## Homo sapiens COQ4 Ubiquinone biosynthesis protein COQ4 homolog, mitochondrial [Q9Y3A0]

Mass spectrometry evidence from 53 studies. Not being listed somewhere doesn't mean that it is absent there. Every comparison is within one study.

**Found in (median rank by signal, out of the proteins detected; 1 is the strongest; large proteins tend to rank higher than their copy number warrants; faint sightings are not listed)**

• hepatocytes: #2400 of 4100 (1 study)
• rectal cancer: #2700 of 4000 (1 study)
• colon goblet cells: #3500 of 6800 (1 study)
• kidney tubules: #3000 of 5000 (1 study)
• LNCaP cells: #4300 of 8800 (1 study)
• SK-MEL-147 cells: #4200 of 8000 (1 study)
• HAP1 cells: #4800 of 8900 (2 studies, 4300 to 5200)
• KYSE-270 cells: #4600 of 8300 (1 study)
• MEG-01 cells: #4600 of 7300 (2 studies, 4400 to 4800)
• AML cells: #4400 of 6600 (1 study)
• MM.1S cells: #4500 of 6900 (2 studies, 4300 to 4700)
• Ramos cells: #4500 of 6800 (1 study)
• patient-derived tumoroids: #4400 of 6600 (1 study)
• MCF7 cells: #4800 of 7800 (1 study)
• A549 cells: #4800 of 7600 (2 studies, 4400 to 5100)
• KM12C cells: #4600 of 6800 (1 study)
• kidney tubulointerstitium: #4600 of 6800 (1 study)
• 22Rv1 cells: #4600 of 6700 (3 studies, 1600 to 4800)
• SU.86.86 cells: #5100 of 7900 (1 study)
• HEK293T cells: #5000 of 7400 (1 study)
• LPS141 cells: #5300 of 8200 (1 study)
• OPM-2 cells: #5300 of 8100 (1 study)
• induced pluripotent stem cells: #5200 of 7800 (2 studies, 4900 to 5500)
• colon organoids: #5100 of 7500 (1 study)
• SK-MEL-2 cells: #5400 of 8000 (1 study)
• 1321N1 cells: #6300 of 11000 (1 study)
• D283 Med cells: #6000 of 9600 (1 study)
• CD4+ T cells: #5400 of 7700 (1 study)
• MDA-MB-231 cells: #6000 of 9400 (1 study)
• HEK293 cells: #5800 of 8700 (4 studies, 4600 to 6800)
• iPSC-derived macrophages: #6000 of 9100 (1 study)
• prostate cancer cells: #6700 of 9600 (1 study)
• MDA-MB-468 cells: #7300 of 11000 (1 study)
• Merkel cell carcinoma xenograft tumor (Homo sapiens with Mus musculus): #7300 of 11000 (1 study)
• Huh7 cells: #7500 of 11000 (1 study)

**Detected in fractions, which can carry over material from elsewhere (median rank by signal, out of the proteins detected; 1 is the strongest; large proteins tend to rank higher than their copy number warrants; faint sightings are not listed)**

• K562 cells, mitochondria: #760 of 3100 (1 study)

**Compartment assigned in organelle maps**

• mitochondrion: U2OS cells

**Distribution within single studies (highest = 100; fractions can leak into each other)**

• T47D cells 100, CAL-51 cells 90, MCF7 cells 88, HCC1143 cells 82, down to HCC1419 cells 57
• Kasumi-10 cells 100, HAL-01 cells 77, COG-LL-356h cells 76, TANOUE cells 61, down to COG-LL-332h cells 28
• fractions of MDA-MB-231 cells: large extracellular vesicles 100, motile vesicles 56, blebbisomes 26, small extracellular vesicles 8

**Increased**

• 22Rv1 prostate cancer cells vs benign RWPE-1 cells, both in MEM — human 22Rv1 prostate cancer cells vs human RWPE-1 benign prostate epithelial cells — 1.7-fold (n=3)
• differentiated cells vs stem cells — differentiated epithelial cells of human colon organoids grown in vitro vs stem cells of human colon organoids grown in vitro — 1.6-fold (n=3)
• Torin vs DMSO — cultured human cells (FamC set) — 1.4-fold (n=4)
• Torin vs DMSO — cultured human cells (FamB set) — 1.9-fold (n=4)
• 10 mM FAC with copper vs untreated — human Huh7 hepatoma cells — 1.9-fold (n=4)
• EZH2 inhibitor vs DMSO — human OCI-Ly18 diffuse large B cell lymphoma cells — 1.6-fold (n=4)
• TBXT-inhibiting DARPin D4 vs control DARPin E3_5, both with non-targeting sgRNA — human UM-Chor1 chordoma cells expressing Cas9 — quantified only in TBXT inhibition (n=3)
• TBXT-inhibiting DARPin D4 vs control DARPin E3_5, both with IGFBP3 knockout — human UM-Chor1 chordoma cells expressing Cas9 — quantified only in IGFBP3 KO + TBXT inhib. (n=3)

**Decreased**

• TGS1 knockdown vs control shRNA — human acute myeloid leukaemia cells — 1.8-fold (n=3)
• ancestral SARS-CoV-2 (7 days) vs UV-inactivated ancestral virus — human Calu-3 lung adenocarcinoma cells — 1.4-fold (n=3)
• embryoid body differentiation vs undifferentiated stem cells — embryoid bodies differentiated from human HS980 embryonic stem cells vs human HS980 embryonic stem cells — 1.4-fold (n=3)
• gefitinib-resistant HCC827/GR vs parental HCC827 — human HCC827 lung adenocarcinoma cells — quantified only in HCC827 parental (n=3)
• CB039 (24 h) vs DMSO — human HCT-116 colon cancer cells — 1.9-fold (n=4)
• CB093 (24 h) vs DMSO — human HCT-116 colon cancer cells — 1.7-fold (n=4)
• MG132 vs untreated, in wild type — mitochondria isolated from human HEK293 cells — 1.6-fold (n=3)
• doxycycline-induced wild-type AFG3L2 vs uninduced (DMSO) — human HEK cells with inducible His-tagged AFG3L2 — 3.2-fold (n=5)
• LPS (24 h) vs unstimulated — human iPSC-derived macrophages (KOLF2 line) differentiated in culture — 5-fold (n=3)
• acidic pH 6.4 vs pH 7.4, both in hypoxia — human SW1222 colorectal cancer cells — 2.3-fold (n=3)

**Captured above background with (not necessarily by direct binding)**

• 673A-MA probe pull-down vs DMSO no-probe control — streptavidin pull-downs from human cells with doxycycline-induced NRAS Q61R expression after 14 days of senescence induction — quantified only in 673A-MA probe (n=4)

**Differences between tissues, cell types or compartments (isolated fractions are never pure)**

• PC3 vs 22RV1 cells, both vehicle controls in full medium — Homo sapiens — quantified only in 22RV1 control (n=2)